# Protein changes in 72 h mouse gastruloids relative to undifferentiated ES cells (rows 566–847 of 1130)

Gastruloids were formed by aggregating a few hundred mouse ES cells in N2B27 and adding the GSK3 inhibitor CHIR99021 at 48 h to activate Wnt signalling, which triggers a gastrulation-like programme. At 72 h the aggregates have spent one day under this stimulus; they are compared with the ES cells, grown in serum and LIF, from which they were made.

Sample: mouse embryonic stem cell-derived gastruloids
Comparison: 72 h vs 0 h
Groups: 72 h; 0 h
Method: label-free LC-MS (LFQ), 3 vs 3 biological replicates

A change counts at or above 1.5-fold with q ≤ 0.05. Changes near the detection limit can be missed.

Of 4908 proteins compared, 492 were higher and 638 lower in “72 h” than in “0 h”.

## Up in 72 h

| gene | description | factor | replicates agreeing |
| --- | --- | --- | --- |
| Surf4 | Surfeit locus protein 4 | 1.8× | 3/3 |
| Smarca1 | SWI/SNF-related matrix-associated actin-dependent regulator of chromatin subfamily A member 1 | 1.8× | 3/3 |
| Epb41l3 | Band 4.1-like protein 3 | 1.8× | 3/3 |
| Sco2 | Protein SCO2 homolog, mitochondrial | 1.8× | 3/3 |
| Vps37b | Vacuolar protein sorting-associated protein 37B | 1.8× | 3/3 |
| Dhcr24 | Delta(24)-sterol reductase | 1.8× | 3/3 |
| Sdad1 | Protein SDA1 homolog | 1.8× | 3/3 |
| Rragc | Ras-related GTP-binding protein C | 1.8× | 3/3 |
| Tsen15 | tRNA-splicing endonuclease subunit Sen15 | 1.8× | 3/3 |
| Eloc | Elongin-C | 1.8× | 3/3 |
| Dock7 | Dedicator of cytokinesis protein 7 | 1.8× | 3/3 |
| Arid2 | AT-rich interactive domain-containing protein 2 | 1.8× | 3/3 |
| Prkar1a | cAMP-dependent protein kinase type I-alpha regulatory subunit | 1.8× | 3/3 |
| Slc39a10 | Zinc transporter ZIP10 | 1.8× | 2/2 |
| Cdc34 | Ubiquitin-conjugating enzyme E2 R1 | 1.8× | 3/3 |
| Psmf1 | Proteasome inhibitor PI31 subunit | 1.8× | 3/3 |
| Fbxl18 | Uncharacterized protein | 1.8× | 3/3 |
| Znrd2 | Protein ZNRD2 | 1.8× | 3/3 |
| Slc30a7 | Zinc transporter 7 | 1.8× | 3/3 |
| Ube2e2 | Ubiquitin-conjugating enzyme E2 E2 | 1.8× | 3/3 |
| Gstp1 | Glutathione S-transferase P 1 | 1.8× | 3/3 |
| Nudt19 | Acyl-coenzyme A diphosphatase NUDT19 | 1.8× | 3/3 |
| Prdx4 | Peroxiredoxin-4 | 1.8× | 3/3 |
| Tlk1 | Serine/threonine-protein kinase tousled-like 1 | 1.8× | 3/3 |
| H2bu2/H2bc26/H2bc21 | H2B.U histone 2 | 1.8× | 3/3 |
| Toe1 | Target of EGR1 protein 1 | 1.8× | 3/3 |
| Nxn | Nucleoredoxin | 1.8× | 3/3 |
| Psrc1 | Proline/serine-rich coiled-coil protein 1 | 1.8× | 3/3 |
| Nt5dc2 | 5'-nucleotidase domain containing 2 | 1.8× | 3/3 |
| Dnajb12 | DnaJ homolog subfamily B member 12 | 1.8× | 3/3 |
| Znhit3 | Zinc finger HIT domain-containing protein 3 | 1.8× | 3/3 |
| Sephs2 | Selenide, water dikinase 2 | 1.8× | 3/3 |
| Med16 | Mediator of RNA polymerase II transcription subunit 16 | 1.8× | 3/3 |
| Mrfap1 | MORF4 family-associated protein 1 | 1.8× | 3/3 |
| Eif4g3 | Eukaryotic translation initiation factor 4 gamma 3 | 1.8× | 3/3 |
| Rap1gds1 | Rap1 GTPase-GDP dissociation stimulator 1 | 1.8× | 3/3 |
| Eef1akmt4-Ece2 | EEF1AKMT4-ECE2 readthrough transcript protein | 1.8× | 3/3 |
| Gtf2i | General transcription factor II-I | 1.8× | 3/3 |
| Wasf1 | Actin-binding protein WASF1 | 1.7× | 2/2 |
| Lamp1 | Lysosome-associated membrane glycoprotein 1 | 1.7× | 3/3 |
| Zmat3 | Zinc finger matrin-type protein 3 | 1.7× | 3/3 |
| Snap47 | Synaptosomal-associated protein 47 | 1.7× | 3/3 |
| Pir | Pirin | 1.7× | 3/3 |
| Rhpn2 | Rhophilin-2 | 1.7× | 3/3 |
| Msn | Moesin | 1.7× | 3/3 |
| Tsen34 | tRNA-splicing endonuclease subunit Sen34 | 1.7× | 3/3 |
| Otud5 | OTU domain-containing protein 5 | 1.7× | 3/3 |
| Etnk1 | Ethanolamine kinase 1 | 1.7× | 3/3 |
| Elp4 | Elongator complex protein 4 | 1.7× | 3/3 |
| Kctd10 | BTB/POZ domain-containing adapter for CUL3-mediated RhoA degradation protein 3 | 1.7× | 3/3 |
| Rhog | Rho-related GTP-binding protein RhoG | 1.7× | 3/3 |
| Rab34 | Ras-related protein Rab-34 | 1.7× | 3/3 |
| Scamp2 | Secretory carrier-associated membrane protein 2 | 1.7× | 3/3 |
| Reep5 | Receptor expression-enhancing protein | 1.7× | 3/3 |
| Clptm1 | Putative lipid scramblase CLPTM1 | 1.7× | 3/3 |
| Q9D7E4 | UPF0449 protein C19orf25 homolog | 1.7× | 3/3 |
| Pard3 | Partitioning defective 3 homolog | 1.7× | 3/3 |
| Atad1 | Outer mitochondrial transmembrane helix translocase | 1.7× | 3/3 |
| Gns | N-acetylglucosamine-6-sulfatase | 1.7× | 3/3 |
| Map2 | Microtubule-associated protein 2 | 1.7× | 3/3 |
| Tyw1 | S-adenosyl-L-methionine-dependent tRNA 4-demethylwyosine synthase TYW1 | 1.7× | 3/3 |
| Skp2 | S-phase kinase-associated protein 2 | 1.7× | 2/2 |
| Wdr4 | tRNA (guanine-N(7)-)-methyltransferase non-catalytic subunit WDR4 | 1.7× | 3/3 |
| Cfl2 | Cofilin-2 | 1.7× | 3/3 |
| Hmox1 | Heme oxygenase 1 | 1.7× | 3/3 |
| Nap1l1 | Nucleosome assembly protein 1-like 1 | 1.7× | 3/3 |
| Mafg | Transcription factor MafG | 1.7× | 3/3 |
| Ccdc86 | Coiled-coil domain-containing protein 86 | 1.7× | 3/3 |
| Scly | Selenocysteine lyase | 1.7× | 3/3 |
| Gstt2 | Glutathione S-transferase theta-2 | 1.7× | 3/3 |
| Ctnnb1 | Catenin beta-1 | 1.7× | 3/3 |
| Coa3 | Cytochrome c oxidase assembly factor 3 homolog, mitochondrial | 1.7× | 3/3 |
| Xpo6 | Exportin-6 | 1.7× | 3/3 |
| Dnaja1 | DnaJ homolog subfamily A member 1 | 1.7× | 3/3 |
| Map2k2 | Dual specificity mitogen-activated protein kinase kinase 2 | 1.7× | 3/3 |
| Farp1 | FERM, ARHGEF and pleckstrin domain-containing protein 1 | 1.7× | 2/2 |
| Glmn | Glomulin | 1.7× | 3/3 |
| Znhit6 | Box C/D snoRNA protein 1 | 1.7× | 3/3 |
| Pom121 | Nuclear envelope pore membrane protein POM 121 | 1.7× | 3/3 |
| Rps27 | Small ribosomal subunit protein eS27 | 1.7× | 3/3 |
| Ahcy | Adenosylhomocysteinase | 1.7× | 3/3 |
| Xpo5 | Exportin-5 | 1.7× | 3/3 |
| Aamp | Angio-associated migratory cell protein | 1.7× | 3/3 |
| Lin28b | Protein lin-28 homolog B | 1.7× | 3/3 |
| Dnajc9 | DnaJ homolog subfamily C member 9 | 1.7× | 3/3 |
| Zcchc3 | Zinc finger CCHC domain-containing protein 3 | 1.6× | 3/3 |
| Cyb5a | Cytochrome b5 | 1.6× | 3/3 |
| Med23 | Mediator of RNA polymerase II transcription subunit 23 | 1.6× | 3/3 |
| Jmjd6 | Bifunctional arginine demethylase and lysyl-hydroxylase JMJD6 | 1.6× | 3/3 |
| Coro7 | Coronin-7 | 1.6× | 3/3 |
| Sik3 | Serine/threonine-protein kinase SIK3 | 1.6× | 3/3 |
| Zscan10 | Zinc finger and SCAN domain-containing protein 10 | 1.6× | 3/3 |
| Bzw1 | eIF5-mimic protein 2 | 1.6× | 3/3 |
| Itpa | Inosine triphosphate pyrophosphatase | 1.6× | 3/3 |
| Hspa13 | Heat shock 70 kDa protein 13 | 1.6× | 3/3 |
| Ldlr | Low-density lipoprotein receptor | 1.6× | 3/3 |
| Hdlbp | Vigilin | 1.6× | 3/3 |
| Recql | ATP-dependent DNA helicase Q1 | 1.6× | 3/3 |
| Ociad1 | OCIA domain-containing protein 1 | 1.6× | 3/3 |
| Ahsa2 | Activator of 90 kDa heat shock protein ATPase homolog 2 | 1.6× | 3/3 |
| Slc2a1 | Solute carrier family 2, facilitated glucose transporter member 1 | 1.6× | 3/3 |
| Eapp | E2F-associated phosphoprotein | 1.6× | 2/2 |
| Npc2 | NPC intracellular cholesterol transporter 2 | 1.6× | 3/3 |
| Elp5 | Elongator complex protein 5 | 1.6× | 3/3 |
| Ube4a | Ubiquitin conjugation factor E4 A | 1.6× | 3/3 |
| Ccdc47 | PAT complex subunit CCDC47 | 1.6× | 3/3 |
| Hectd1 | E3 ubiquitin-protein ligase HECTD1 | 1.6× | 3/3 |
| Ubqln2 | Ubiquilin-2 | 1.6× | 3/3 |
| Tle4/Tle1 | Transducin-like enhancer protein 4 | 1.6× | 3/3 |
| Ldb1 | LIM domain-binding protein 1 | 1.6× | 3/3 |
| Blvrb | Flavin reductase (NADPH) | 1.6× | 3/3 |
| Tspan13 | Tetraspanin-13 | 1.6× | 3/3 |
| Slc39a7 | Zinc transporter SLC39A7 | 1.6× | 3/3 |
| Epdr1 | Mammalian ependymin-related protein 1 | 1.6× | 3/3 |
| Ipo8 | Importin-8 | 1.6× | 3/3 |
| Elp6 | Elongator complex protein 6 | 1.6× | 3/3 |
| Cad | Multifunctional protein CAD | 1.6× | 3/3 |
| Irf2bp1 | Interferon regulatory factor 2-binding protein 1 | 1.6× | 3/3 |
| Flnc | Filamin-C | 1.6× | 3/3 |
| Sesn2 | Sestrin-2 | 1.6× | 3/3 |
| Tbc1d25 | TBC1 domain family member 25 | 1.6× | 3/3 |
| Fam98a | Protein FAM98A | 1.6× | 3/3 |
| Caprin1 | Caprin-1 | 1.6× | 3/3 |
| Vamp3/Vamp2 | Vesicle-associated membrane protein 3 | 1.6× | 3/3 |
| Fth1 | Ferritin heavy chain | 1.6× | 3/3 |
| Tubb6 | Tubulin beta-6 chain | 1.6× | 3/3 |
| Casp3 | Caspase-3 | 1.6× | 3/3 |
| Med24 | Mediator of RNA polymerase II transcription subunit 24 | 1.6× | 3/3 |
| Dusp3 | Dual specificity protein phosphatase 3 | 1.6× | 3/3 |
| Cyp20a1 | Cytochrome P450 20A1 | 1.6× | 3/3 |
| Lamtor1 | Ragulator complex protein LAMTOR1 | 1.6× | 3/3 |
| Smn1 | Survival motor neuron protein | 1.6× | 3/3 |
| Epha2 | Ephrin type-A receptor 2 | 1.6× | 3/3 |
| Mvb12a | Multivesicular body subunit 12A | 1.6× | 3/3 |
| Kin | DNA/RNA-binding protein KIN17 | 1.6× | 3/3 |
| Acsl3 | Fatty acid CoA ligase Acsl3 | 1.6× | 3/3 |
| Mea1 | Male-enhanced antigen 1 | 1.6× | 3/3 |
| Yju2 | Splicing factor YJU2 | 1.6× | 3/3 |
| Usp19 | Ubiquitin carboxyl-terminal hydrolase 19 | 1.6× | 3/3 |
| Casp6 | Caspase-6 | 1.6× | 3/3 |
| Ube2c | Ubiquitin-conjugating enzyme E2 C | 1.6× | 3/3 |

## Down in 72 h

| gene | name | factor | replicates agreeing |
| --- | --- | --- | --- |
| Nipsnap2 | Protein NipSnap homolog 2 | 2.2× | 3/3 |
| Slc7a6 | Y+L amino acid transporter 2 | 2.2× | 2/2 |
| Fcsk | L-fucose kinase | 2.2× | 3/3 |
| Ezh2 | Histone-lysine N-methyltransferase EZH2 | 2.2× | 3/3 |
| P4ha2 | Prolyl 4-hydroxylase subunit alpha-2 | 2.2× | 3/3 |
| Blvra | Biliverdin reductase A | 2.2× | 3/3 |
| Prkar2a | cAMP-dependent protein kinase type II-alpha regulatory subunit | 2.2× | 3/3 |
| Hdhd2 | Haloacid dehalogenase-like hydrolase domain-containing protein 2 | 2.2× | 3/3 |
| Cotl1 | Coactosin-like protein | 2.2× | 3/3 |
| Acads | Short-chain specific acyl-CoA dehydrogenase, mitochondrial | 2.2× | 3/3 |
| Mical1 | [F-actin]-monooxygenase MICAL1 | 2.2× | 3/3 |
| Slc12a7 | Solute carrier family 12 member 7 | 2.2× | 3/3 |
| Cpne3 | Copine-3 | 2.2× | 3/3 |
| Arih2 | E3 ubiquitin-protein ligase ARIH2 | 2.2× | 3/3 |
| Mri1 | Methylthioribose-1-phosphate isomerase | 2.1× | 3/3 |
| Iqgap2 | Ras GTPase-activating-like protein IQGAP2 | 2.1× | 3/3 |
| Erlin1 | Erlin-1 | 2.1× | 2/2 |
| H1-0 | Histone H1.0 | 2.1× | 3/3 |
| Spg7 | Mitochondrial inner membrane m-AAA protease component paraplegin | 2.1× | 2/2 |
| Ranbp17 | Ran-binding protein 17 | 2.1× | 3/3 |
| Xpnpep1 | Xaa-Pro aminopeptidase 1 | 2.1× | 3/3 |
| Scpep1 | Retinoid-inducible serine carboxypeptidase | 2.1× | 3/3 |
| Eed | Polycomb protein EED | 2.1× | 3/3 |
| Fdxr | NADPH:adrenodoxin oxidoreductase, mitochondrial | 2.1× | 3/3 |
| Cenpv | Centromere protein V | 2.1× | 3/3 |
| Msmo1 | Methylsterol monooxygenase 1 | 2.1× | 3/3 |
| Bclaf3 | BCLAF1 and THRAP3 family member 3 | 2.1× | 3/3 |
| Etfa | Electron transfer flavoprotein subunit alpha, mitochondrial | 2.1× | 3/3 |
| Praf2 | PRA1 family protein 2 | 2.1× | 2/2 |
| Sdhb | Succinate dehydrogenase [ubiquinone] iron-sulfur subunit, mitochondrial | 2.1× | 3/3 |
| Nt5c3b | 7-methylguanosine phosphate-specific 5'-nucleotidase | 2.1× | 3/3 |
| Aldh18a1 | Delta-1-pyrroline-5-carboxylate synthase | 2.1× | 3/3 |
| Ckap4 | Cytoskeleton-associated protein 4 | 2.1× | 3/3 |
| Macf1 | Microtubule-actin cross-linking factor 1, isoforms 1/2/3/4 | 2.1× | 3/3 |
| Gnpnat1 | Glucosamine 6-phosphate N-acetyltransferase | 2.1× | 3/3 |
| Prxl2a | Peroxiredoxin-like 2A | 2.1× | 3/3 |
| Nagk | N-acetyl-D-glucosamine kinase | 2.1× | 2/2 |
| Chmp2a | Charged multivesicular body protein 2a | 2.1× | 3/3 |
| Wdr76 | WD repeat-containing protein 76 | 2.1× | 3/3 |
| Them6 | Protein THEM6 | 2.1× | 2/2 |
| Nubpl | Iron-sulfur cluster transfer protein NUBPL | 2.1× | 2/2 |
| As3mt | Arsenite methyltransferase | 2.1× | 3/3 |
| Enah | Protein enabled homolog | 2.1× | 3/3 |
| Lmtk2 | Serine/threonine-protein kinase LMTK2 | 2× | 2/2 |
| Impa2 | Inositol monophosphatase 2 | 2× | 2/2 |
| Rsrc2 | Arginine/serine-rich coiled-coil protein 2 | 2× | 3/3 |
| Decr2 | Peroxisomal 2,4-dienoyl-CoA reductase [(3E)-enoyl-CoA-producing] | 2× | 3/3 |
| Hk2 | Hexokinase-2 | 2× | 3/3 |
| Hmga2 | High mobility group protein HMGI-C | 2× | 3/3 |
| Acp6 | Lysophosphatidic acid phosphatase type 6 | 2× | 3/3 |
| Mcat | Malonyl-CoA-acyl carrier protein transacylase, mitochondrial | 2× | 3/3 |
| Igf2bp2 | Insulin-like growth factor 2 mRNA-binding protein 2 | 2× | 3/3 |
| Nova2 | RNA-binding protein Nova-2 | 2× | 3/3 |
| Rnf17 | RING finger protein 17 | 2× | 3/3 |
| Ass1 | Argininosuccinate synthase | 2× | 3/3 |
| Ckmt1 | Creatine kinase U-type, mitochondrial | 2× | 3/3 |
| Macroh2a2 | Core histone macro-H2A.2 | 2× | 3/3 |
| Dock6 | Dedicator of cytokinesis protein 6 | 2× | 3/3 |
| Plcb3 | 1-phosphatidylinositol 4,5-bisphosphate phosphodiesterase beta-3 | 2× | 3/3 |
| Niban2 | Protein Niban 2 | 2× | 3/3 |
| Trim28 | Transcription intermediary factor 1-beta | 2× | 3/3 |
| Gdi1 | Rab GDP dissociation inhibitor alpha | 2× | 3/3 |
| Bdh1 | D-beta-hydroxybutyrate dehydrogenase, mitochondrial | 2× | 3/3 |
| Lmnb2 | Lamin-B2 | 2× | 3/3 |
| Pycard | Apoptosis-associated speck-like protein containing a CARD | 2× | 3/3 |
| Ptms | Ptms protein | 2× | 3/3 |
| Nusap1 | Nucleolar and spindle-associated protein 1 | 2× | 3/3 |
| Etfb | Electron transfer flavoprotein subunit beta | 2× | 3/3 |
| Eri3 | ERI1 exoribonuclease 3 | 2× | 3/3 |
| Ccdc117 | Coiled-coil domain-containing protein 117 | 2× | 3/3 |
| Zrsr2-ps1 | U2 small nuclear ribonucleoprotein auxiliary factor 35 kDa subunit-related protein 2-like | 1.9× | 2/2 |
| Prmt7 | Protein arginine N-methyltransferase 7 | 1.9× | 3/3 |
| Tefm | Transcription elongation factor, mitochondrial | 1.9× | 3/3 |
| Tanc1 | Protein TANC1 | 1.9× | 3/3 |
| Apobec3 | DNA dC->dU-editing enzyme APOBEC-3 | 1.9× | 3/3 |
| Phaf1 | Phagosome assembly factor 1 | 1.9× | 3/3 |
| Enox1 | Ecto-NOX disulfide-thiol exchanger 1 | 1.9× | 2/2 |
| Rcn3 | Reticulocalbin-3 | 1.9× | 3/3 |
| Pak4 | Serine/threonine-protein kinase PAK 4 | 1.9× | 3/3 |
| Acadsb | Short/branched chain specific acyl-CoA dehydrogenase, mitochondrial | 1.9× | 3/3 |
| Sil1 | Nucleotide exchange factor SIL1 | 1.9× | 2/2 |
| Incenp | Inner centromere protein | 1.9× | 3/3 |
| Cyb5r1 | NADH-cytochrome b5 reductase 1 | 1.9× | 3/3 |
| Glb1 | Beta-galactosidase | 1.9× | 3/3 |
| Eml2 | Echinoderm microtubule-associated protein-like 2 | 1.9× | 3/3 |
| Aars1 | Alanine--tRNA ligase, cytoplasmic | 1.9× | 3/3 |
| Arvcf | Splicing regulator ARVCF | 1.9× | 3/3 |
| Capn1 | Calpain-1 catalytic subunit | 1.9× | 3/3 |
| Irf2bpl | Probable E3 ubiquitin-protein ligase IRF2BPL | 1.9× | 3/3 |
| Srrm1 | Serine/arginine repetitive matrix protein 1 | 1.9× | 3/3 |
| Eras | GTPase ERas | 1.9× | 3/3 |
| Pacsin2 | Protein kinase C and casein kinase substrate in neurons protein 2 | 1.9× | 3/3 |
| Zfp998 | Zinc finger protein 998 | 1.9× | 3/3 |
| Ndrg2 | Protein NDRG2 | 1.9× | 3/3 |
| Ash2l | Set1/Ash2 histone methyltransferase complex subunit ASH2 | 1.9× | 3/3 |
| Naxe | NAD(P)H-hydrate epimerase | 1.9× | 3/3 |
| Cisd1 | CDGSH iron-sulfur domain-containing protein 1 | 1.9× | 3/3 |
| Ivns1abp | Influenza virus NS1A-binding protein homolog | 1.9× | 3/3 |
| H1-2 | Histone H1.2 | 1.9× | 3/3 |
| Gpd1l | Glycerol-3-phosphate dehydrogenase 1-like protein | 1.9× | 3/3 |
| Hirip3 | HIRA-interacting protein 3 | 1.9× | 3/3 |
| Gmpr | GMP reductase 1 | 1.8× | 2/2 |
| Akap1 | A-kinase anchor protein 1, mitochondrial | 1.8× | 3/3 |
| Lancl1 | Glutathione S-transferase LANCL1 | 1.8× | 3/3 |
| Adissp | Adipose-secreted signaling protein | 1.8× | 2/2 |
| Dnajc21 | DnaJ homolog subfamily C member 21 | 1.8× | 3/3 |
| Fermt2 | Fermitin family homolog 2 | 1.8× | 3/3 |
| Suclg2 | Succinate--CoA ligase [GDP-forming] subunit beta, mitochondrial | 1.8× | 3/3 |
| Amt | Aminomethyltransferase, mitochondrial | 1.8× | 3/3 |
| Cbr4 | 3-oxoacyl-[acyl-carrier-protein] reductase | 1.8× | 3/3 |
| Dppa2 | Developmental pluripotency-associated protein 2 | 1.8× | 3/3 |
| Aldh5a1 | Succinate-semialdehyde dehydrogenase, mitochondrial | 1.8× | 3/3 |
| Uri1 | Unconventional prefoldin RPB5 interactor | 1.8× | 3/3 |
| Qdpr | Dihydropteridine reductase | 1.8× | 3/3 |
| Actn1 | Alpha-actinin-1 | 1.8× | 3/3 |
| Tcea3 | Transcription elongation factor A protein 3 | 1.8× | 3/3 |
| Fkbp5 | Peptidyl-prolyl cis-trans isomerase FKBP5 | 1.8× | 3/3 |
| Shprh | E3 ubiquitin-protein ligase SHPRH | 1.8× | 3/3 |
| L2hgdh | L-2-hydroxyglutarate dehydrogenase, mitochondrial | 1.8× | 3/3 |
| Colgalt1 | Procollagen galactosyltransferase 1 | 1.8× | 3/3 |
| Gaa | Lysosomal alpha-glucosidase | 1.8× | 3/3 |
| Gcdh | Glutaryl-CoA dehydrogenase, mitochondrial | 1.8× | 3/3 |
| Ftl1 | Ferritin light chain 1 | 1.8× | 3/3 |
| Birc5 | Baculoviral IAP repeat-containing protein 5 | 1.8× | 3/3 |
| Naprt | Nicotinate phosphoribosyltransferase | 1.8× | 3/3 |
| Ldhb | L-lactate dehydrogenase B chain | 1.8× | 3/3 |
| Cyb5r3 | NADH-cytochrome b5 reductase 3 | 1.8× | 3/3 |
| Tpx2 | Targeting protein for Xklp2 | 1.8× | 3/3 |
| Tigar | Fructose-2,6-bisphosphatase TIGAR | 1.8× | 3/3 |
| 2310022A10Rik | Uncharacterized protein C19orf47 homolog | 1.8× | 3/3 |
| Prdx5 | Peroxiredoxin-5, mitochondrial | 1.8× | 3/3 |
| Zfp217 | Zinc finger protein 217 | 1.8× | 3/3 |
| Jade1 | Protein Jade-1 | 1.8× | 3/3 |
| Coq9 | Ubiquinone biosynthesis protein COQ9, mitochondrial | 1.8× | 3/3 |
| Dalrd3 | DALR anticodon-binding domain-containing protein 3 | 1.8× | 3/3 |
| Pgk1 | Phosphoglycerate kinase 1 | 1.8× | 3/3 |
| Plod2 | Procollagen-lysine,2-oxoglutarate 5-dioxygenase 2 | 1.8× | 3/3 |
| Baz2a | Bromodomain adjacent to zinc finger domain protein 2A | 1.8× | 3/3 |
| Stat1 | Signal transducer and activator of transcription 1 | 1.8× | 2/2 |
| Ethe1 | Persulfide dioxygenase ETHE1, mitochondrial | 1.8× | 3/3 |
| Hint2 | Adenosine 5'-monophosphoramidase HINT2 | 1.8× | 3/3 |